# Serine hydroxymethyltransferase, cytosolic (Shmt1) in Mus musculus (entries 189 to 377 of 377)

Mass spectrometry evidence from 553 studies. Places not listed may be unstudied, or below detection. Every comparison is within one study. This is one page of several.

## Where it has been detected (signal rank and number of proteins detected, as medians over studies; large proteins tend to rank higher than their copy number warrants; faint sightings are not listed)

- cancer-associated fibroblasts | #2300 of 5500 (1 study)
- saliva | #1700 of 2700 (1 study)
- visceral adipose tissue | #2600 of 6300 (2 studies, 1900 to 3300)
- cortical cultures (Mus musculus with Human alphaherpesvirus 1) | #2100 of 4100 (1 study)
- right ventricle | #2300 of 4900 (3 studies, 1900 to 2500)
- lung tumor | #2300 of 5000 (2 studies, 1700 to 3000)
- cortical neurons (Mus musculus with West Nile virus) | #2300 of 4800 (1 study)
- heart | #2300 of 4800 (13 studies, middle half 2000 to 2600)
- lens | #1900 of 3100 (2 studies, 1600 to 2100)
- RAW264.7 cells (Mus musculus with Streptococcus suis) | #1800 of 2800 (1 study)
- osteoclasts | #2000 of 3400 (1 study)
- fibroblasts | #2800 of 6400 (2 studies, 1100 to 4500)
- inhibitory forebrain neurons | #2200 of 3800 (1 study)
- gonadal adipose tissue | #2900 of 6400 (1 study)
- splenic red pulp macrophages | #2900 of 6400 (1 study)
- lung fibroblasts | #3000 of 7100 (1 study)
- naive CD4+ T cells | #2300 of 3800 (3 studies, 1600 to 2900)
- tenocytes | #2900 of 6200 (1 study)
- granulosa cells | #2100 of 3200 (1 study)
- cortical cultures | #2400 of 4200 (1 study)
- subcutaneous white adipose tissue | #3200 of 7100 (2 studies, 3000 to 3400)
- lung | #3100 of 6500 (12 studies, middle half 2900 to 3500)
- morula | #2500 of 4300 (2 studies, 1700 to 3400)
- 8-cell embryo | #2400 of 3900 (2 studies, 1500 to 3400)
- soleus muscle | #2700 of 4800 (5 studies, 1900 to 3300)
- full-grown oocytes | #2600 of 4200 (1 study)
- liver sinusoidal endothelial cells | #3300 of 6500 (1 study)
- astrocytes | #3400 of 6800 (2 studies, 2700 to 4000)
- glomeruli | #4200 of 9700 (1 study)
- hepatoma cells | #3900 of 8600 (1 study)
- peritoneal exudate cells | #3000 of 4700 (1 study)
- peritoneal mast cells | #3000 of 4700 (1 study)
- cerebellum | #3600 of 6600 (3 studies, 3000 to 4200)
- mast cells | #3600 of 6600 (1 study)
- epididymal white adipose tissue | #3200 of 4800 (3 studies, 2300 to 3200)
- MutuDC cells | #3700 of 6400 (1 study)
- spinal cord stem cell cultures | #3300 of 4900 (1 study)
- kidney glomerulus | #4500 of 8800 (1 study)
- microglia | #3800 of 6000 (5 studies, 720 to 4300)
- primary neurons | #4800 of 9200 (1 study)
- hippocampus | #4200 of 7000 (6 studies, 3400 to 5000)
- podocytes | #4400 of 7400 (1 study)
- brain | #4500 of 7800 (3 studies, 4500 to 5700)
- retina | #4500 of 7500 (2 studies, 4400 to 4700)
- cerebral cortex | #4400 of 6800 (1 study)
- cortex | #4400 of 6700 (1 study)
- thoracic aorta | #5000 of 7900 (1 study)

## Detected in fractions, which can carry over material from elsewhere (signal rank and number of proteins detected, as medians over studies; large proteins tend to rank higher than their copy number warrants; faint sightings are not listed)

- liver, post-nuclear supernatant | #140 of 3800 (1 study)
- liver, extracellular vesicles | #110 of 1400 (1 study)
- small intestine, extracellular vesicles | #89 of 900 (1 study)
- liver, cytoplasm | #240 of 6600 (1 study)
- embryonic stem cells, cytosol | #200 of 3300 (1 study)
- brain endothelial cells, extracellular vesicles | #320 of 4900 (1 study)
- MC38 cells, culture medium | #250 of 1800 (1 study)
- stem cells, chromatin | #430 of 4300 (1 study)
- liver, membranes | #390 of 3500 (1 study)
- primary hepatocytes, culture medium | #360 of 2900 (1 study)
- dental epithelium, cytoplasm | #220 of 790 (1 study)
- hepatocytes, culture medium | #290 of 1400 (1 study)
- bone marrow, cytoplasm | #720 of 7300 (1 study)
- SCLC cells, extracellular vesicles | #410 of 2300 (1 study)
- testis, 80S ribosomes | #320 of 1400 (1 study)
- embryonic stem cells, nucleus | #650 of 4200 (1 study)
- T-cell blasts, exosomes | #620 of 3500 (1 study)
- MH-S cells, extracellular vesicles | #830 of 4300 (1 study)
- pancreatic cancer cells, culture medium | #700 of 2800 (1 study)
- bone marrow neutrophils, neutrophil extracellular traps | #930 of 4600 (1 study)
- mesothelial cells, cytosol | #920 of 4200 (1 study)
- liver, nuclear extract | #1200 of 6500 (1 study)
- liver, extracellular matrix | #820 of 2800 (1 study)
- gastrocnemius muscle, soluble fraction | #1000 of 4300 (1 study)
- hepatic stellate cells, cytosol | #900 of 3100 (1 study)
- bone marrow neutrophils, neutrophil extracellular traps (Mus musculus with SFTS virus) | #1100 of 4200 (1 study)
- heart left ventricle, soluble fraction | #1300 of 5500 (1 study)
- bone marrow, membranes | #1700 of 8900 (1 study)
- embryonic stem cells, chromatin | #1900 of 7900 (1 study)

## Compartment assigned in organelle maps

- cytosol | E14TG2a cells
- cytoplasm | liver

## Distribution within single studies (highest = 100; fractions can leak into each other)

- left ventricle 100, right ventricle 37, right atrium 9, left atrium 5
- liver 100, kidney 20, brain 8
- thymus 100, kidney 78, spleen 36, lung 7
- BV-2 cells 100, microglia 4, cultured microglia 2
- liver 100, kidney 22, brain 10
- liver 100, kidney 64, large intestine 46, small intestine 35, down to brain 5
- fractions of neural stem cells: cytosol 100, whole 44, nucleus 4
- fractions of 4T1 cells: small extracellular vesicles 100, large extracellular vesicles 73, 2800 g pellet 47, blebbisomes 24, down to motile vesicles 20

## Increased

- primary B cells from mouse lymph nodes, activated in culture | LPS + IL-4 stimulation vs naive | 3.2× (n=3)
- primary B cells from mouse lymph nodes | activated vs naive | 2.7× (n=3)
- CD19+ B cells sorted from lymph nodes of adult C57BL/6 mice | LPS and IL-4 (24 h) vs naive | 2.5× (n=3)
- B cells purified from lymph nodes of adult C57BL/6 mice | anti-CD40 (40 h) vs naive | 1.6× (n=3)
- B cells purified from lymph nodes of adult C57BL/6 mice | anti-CD40 + IL-4 (40 h) vs naive | 3.3× (n=3)
- B cells purified from lymph nodes of adult C57BL/6 mice | anti-IgM (40 h) vs naive | 4.4× (n=3)
- B cells purified from lymph nodes of adult C57BL/6 mice | anti-IgM + anti-CD40 (40 h) vs naive | 4.8× (n=3); this study has 2 more such comparisons
- blastocysts from C57BL/6J female x PWK/PhJ male mice, cultured in vitro from 8-cell embryos vs full-grown oocytes of C57BL/6J female mice | blastocyst vs full-grown oocyte | quantified only in Blastocyst (n=2)
- brown adipose tissue of adult mice | germline Ucp1 knockout vs wild type | 1.3× (n=8)
- C2C12 mouse myotubes | T-cadherin siRNA vs control siRNA | 1.6× (n=4)
- naive CD4 T cells sorted from lymph nodes of mice | 24 h anti-CD3/CD28 activation vs resting, wild type | 4.4× (n=3)
- CD8+ T cells from wild-type mice | CD3/CD28 stimulation for 48 h vs not stimulated, Foxk1 knockout | 3.8× (n=4)
- mouse embryonic fibroblasts and early iPSC colonies during reprogramming with Yamanaka factors | day 3 vs day 0 of reprogramming, wild-type | 3.7× (n=3)
- mouse embryonic fibroblasts and early iPSC colonies during reprogramming with Yamanaka factors | day 3 vs day 0 of reprogramming, CYLD-deficient | 4.6× (n=3)
- medium conditioned for 24 h by gonadal white adipose tissue adipocytes from high-fat-diet-fed mice | medium from Atg7 knockout adipocytes vs medium from wild type adipocytes, both on high-fat diet | 1.9× (n=4)
- heart of young mice | cardiac-specific Cox10 knockout vs wild type | 3.4× (n=5)
- left ventricular heart tissue of mice with cardiomyocyte-selective Rhot1/2 deletion or controls | cardiomyocyte Rhot1/2 knockout vs control, at 4 weeks of age | 1.5× (n=6)
- kidney of C57BL/6J mice | 4 weeks vs 1 week of age | 2.4× (n=10)
- liver of male C57BL/6 mice | NPLC0393 vs no NPLC0393, both with CCl4 | 1.4× (n=3)
- allograft tumors of mouse melanoma cells grown in C57BL/6 mice | Ndufs4 knockout vs non-targeting control | 1.5× (n=4)
- mouse MIN6 pancreatic beta-cells | Tmed6 knockdown vs control | 1.6× (n=4)
- small extracellular vesicles secreted by mouse MIN6 beta cells | EVs from cytokine-treated cells vs EVs from untreated cells | quantified only in cytokine EVs (n=3)
- oocyte-like cells (mini-oocytes) induced in culture from mouse embryonic stem cells vs fully grown oocytes collected from ovaries of mice | 4F mini-oocytes (day 21) vs in vivo fully grown oocytes | 2.5× (n=3)
- oocyte-like cells (mini-oocytes) induced in culture from mouse embryonic stem cells vs fully grown oocytes collected from ovaries of mice | 8F mini-oocytes (day 21) vs in vivo fully grown oocytes | 2.6× (n=3)
- naive CD4+ T cells purified from spleens of mice | 24 h activation with anti-CD3/CD28 vs resting, young mice | 3.5× (n=3)
- cultured NG2-positive pericytes from mouse skin | siRNA knockdown vs negative control siRNA | 1.7× (n=3)
- serum-free conditioned medium of mouse RAW264.7 macrophage cells | DMXAA (4 h) vs DMSO | 1.7× (n=3)
- flow-sorted splenic CD4+ T cells from Plasmodium chabaudi-infected mice at day 6 of infection | activated (CD11a-positive) vs control (CD11a-negative) CD4+ T cells, in wild-type mice | 2× (n=3)
- flow-sorted splenic CD4+ T cells from Plasmodium chabaudi-infected mice at day 6 of infection | activated (CD11a-positive) vs control (CD11a-negative) CD4+ T cells, in P2rx7 knockout mice | 2.1× (n=3)
- subcutaneous white adipose tissue of male C57BL/6J mice | cold (5 °C) vs thermoneutral (30 °C), 3 weeks | 1.6× (n=5)
- tears of adult female mice | corneal abrasion (18 h) vs basal, in Pax6+/+ mice | 1.5× (n=5)
- triceps muscle of mice | exercise training vs sedentary | quantified only in Trained (n=5)

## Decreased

- splenic follicular B cells from mice, sorted and activated in culture with anti-IgM and IL-4 for 24 h | Myc knockout vs control | 2.3× (n=3)
- membrane fraction of bone marrow cells from INR leukemic mice co-cultured with bone marrow endothelial cells | Compound 27 Elovl1 inhibitor (7 days) vs vehicle | 2.1× (n=3)
- brain of C57BL/6J mice | 4 weeks vs 1 week of age | quantified only in 1 week (n=9)
- interscapular brown adipose tissue of mice | high-fat diet vs normal chow diet | 1.6× (n=4)
- CD8 T cells sorted from lymph nodes of P14 TCR-transgenic mice after in vitro peptide stimulation | PD184352 (2 uM) vs no inhibitor, both GP33-stimulated for 24 h | 1.8× (n=3)
- colon of adult C57BL/6 mice | DSS-induced colitis vs healthy control | 1.7× (n=2)
- EpCAM+ colonic epithelial cells sorted from distal colon of C57BL/6 mice | wild-type C. rodentium-attached cells (6 dpi) vs uninfected | 2.2× (n=3)
- EpCAM+ colonic epithelial cells sorted from distal colon of C57BL/6 mice | CRM12 C. rodentium-attached cells (6 dpi) vs uninfected | 2× (n=3)
- EpCAM+ colonic epithelial cells sorted from distal colon of C57BL/6 mice | C. rodentium-attached vs non-attached cells, wild-type infection at 6 dpi | 1.7× (n=3)
- EpCAM+ colonic epithelial cells sorted from distal colon of C57BL/6 mice | C. rodentium-attached vs non-attached cells, CRM12 infection at 6 dpi | 1.6× (n=3)
- mouse embryonic fibroblasts and early iPSC colonies during reprogramming with Yamanaka factors | CYLD-deficient vs wild-type, day 3 of reprogramming | 1.6× (n=3)
- mouse embryonic stem cell-derived gastruloids | 72 h vs 0 h | 1.7× (n=3)
- mouse embryonic stem cell-derived gastruloids | 96 h vs 0 h | 1.7× (n=3)
- mouse embryonic stem cell-derived gastruloids | 120 h vs 0 h | 1.6× (n=3)
- NP-40 soluble fraction of left ventricles of 14-17 week old mice | Rbm20 P635L knock-in vs wild type | 3.7× (n=6)
- NP-40 soluble fraction of left ventricles of 14-17 week old mice | Rbm20 R636Q knock-in vs wild type | 4.1× (n=6)
- inguinal white adipose tissue of adult male C57BL/6J mice | high-fat diet-induced obesity vs chow-fed control | 2.4× (n=5)
- kidney of adult mice | unilateral ureteral obstruction vs sham operation | 3× (n=5)
- kidney of mice with hepatocyte-specific Uox deletion and control mice | liver-specific Uox knockout vs control | 1.6× (n=6)
- whole lenses of postnatal day 1 C57BL/6J mice vs whole lenses of embryonic day 15.5 C57BL/6J mice | postnatal day 1 vs embryonic day 15.5, wild type | 1.3× (n=3)
- mitochondria isolated from liver of adult C3H/HeJ mice | DEN-induced tumor vs saline-treated liver | 2.4× (n=8)
- mitochondria isolated from liver of adult C3H/HeJ mice | DEN-induced tumor vs nontumor tissue of DEN-treated mice | 1.7× (n=9)
- liver of C57BL/6N-background mice | Apc/Smad4 intestinal cancer cachexia vs wild-type littermates, females | 1.6× (n=2)
- liver of C57BL/6N-background mice | Apc/Smad4 intestinal cancer cachexia vs wild-type littermates, males | 1.4× (n=2)
- liver of BALB/c nude mice | SEKI melanoma xenograft cachexia vs tumour-free controls, females | 1.6× (n=2)
- liver of male C57BL/6 mice | CCl4 vs olive oil control | 1.6× (n=3)
- livers of adult female mice after 24 h fasting | hepatocyte Tsc1 knockout with RagA GTP vs wild type | 2.2× (n=4)
- liver of mice | Suox knockout vs wild type | 2× (n=5)
- liver of mice | liver-specific Lonp1 knockout vs wild type | 2.1× (n=3)
- cytoplasmic fraction of livers from 3-month-old C57BL/6 mice | hepatocyte-specific Atg7 knockout vs control | 1.6×
- lung of mice | Bothrops jararaca venom (3 h) vs saline | 1.5× (n=6)
- mouse MH22a hepatoma cells | tirapazamine-resistant subline (kept in 5 µM tirapazamine) vs parental line | 1.6× (n=3)
- FACS-sorted muscle stem cells (satellite cells) from hindlimb muscle of mice | old vs young | 2.8× (n=8)
- FACS-sorted muscle stem cells (satellite cells) from hindlimb muscle of mice | geriatric vs young | 3.9× (n=5)
- neocortex lysate of CD-1 mice | E15.5 vs E14 | 2.2× (n=3)
- neocortex lysate of CD-1 mice | P0 vs E17 | 3× (n=3)
- mouse NIH-3T3 fibroblasts | valinomycin vs vehicle | 1.7× (n=3)
- oocytes isolated from mouse ovaries | postnatal day 5 vs day 2 | 2.8× (n=6)
- right ventricle of adult mice | high-fat diet, L-NAME and chronic hypoxia vs standard chow diet | 1.8× (n=4)
- sorted male germ cells from mouse testis | zygotene vs leptotene spermatocytes | 1.6× (n=3)
- testis of 11-month-old male mice | human aromatase overexpression (AROM+) vs wild type | 1.7× (n=3)
- testis of six-week-old male C57 mice | NHWD870 (4 mg/kg, 3 weeks) vs untreated | 1.4× (n=3)

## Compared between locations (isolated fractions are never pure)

- extracellular vesicles from mouse 4T1 breast cancer cells | MoVes vs small EVs | 4.6× lower (n=3)
- extracellular vesicles from mouse 4T1 breast cancer cells | MoVes vs large EVs | 4.3× lower (n=3)
- Mus musculus | abscess interface vs cortex, 10 days post infection | quantified only in Cortex 10 dpi (n=2)
- Mus musculus | secretory progenitors and deep crypt secretory cells vs stem cells | 2.7× lower (n=3)
- FACS-sorted cells from mouse embryonic stem cell-derived gastruloids | BFP-positive vs reporter-negative cells | 2× higher (n=3)
- Mus musculus | kidney vs brain | 2.6× higher (n=2)
- Mus musculus | kidney vs brain | 2.2× higher (n=2)
- Mus musculus nuclear extract | kidney vs liver, ZT4 | 4× lower (n=3)
- Mus musculus nuclear extract | kidney vs liver, ZT7 | 3.2× lower (n=3)
- Mus musculus nuclear extract | kidney vs liver, ZT10 | 2.7× lower (n=3)
- Mus musculus | abscess vs cortex, 4 days post infection | 2.5× lower (n=3)
- heart tissue of mice | left atrium vs left ventricle | 16× lower (n=3)
- Mus musculus | Lgr5-high cells vs Lgr5-low cells | 1.8× higher (n=12)
- Mus musculus | liver vs brain | 13× higher (n=2)
- Mus musculus | liver vs brain | 10× higher (n=2)
- Mus musculus | lung vs kidney | 13× lower (n=3)
- Mus musculus nuclear extract | lung vs liver, ZT7 | 8× lower (n=3)
- Mus musculus nuclear extract | lung vs liver, ZT10 | 28× lower (n=3)
- mouse neural stem cells | nucleus vs whole cell input | 11× lower (n=4)
- mouse neural stem cells | nucleus vs cytosol | 24× lower (n=4)
- heart tissue of mice | right atrium vs right ventricle | 4.1× lower (n=3)
- Mus musculus | epithelial cell-enriched fraction vs whole jejunum tissue | 2× lower (n=9)
- Mus musculus T-cell blasts | exosomes vs parental cell lysate | 2.1× lower (n=3)
- Mus musculus T-cell blasts | TIS vs parental cell lysate | 2.4× lower (n=3)
- Mus musculus | thymus vs spleen | 2.4× higher (n=3)

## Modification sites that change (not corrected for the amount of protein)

- T315 and/or T316 phosphorylation (P50431): mouse Ba/F3 pro-B cells expressing JAK2 | JAK2 V617F vs wild-type JAK2, both untreated | quantified only in V617F untreated (n=4)
- Y28 phosphorylation (P50431): short-term expanded primary CD4+ T cells from mouse lymph nodes and spleen | TCR stimulation (30 s) vs unstimulated | 2.1× lower (n=3)
- Y28 phosphorylation (P50431): short-term expanded primary CD4+ T cells from mouse lymph nodes and spleen | TCR stimulation (120 s) vs unstimulated | 2× lower (n=3)
- Y28 phosphorylation (P50431): liver of mice | partial hepatectomy vs control | 1.6× lower (n=7)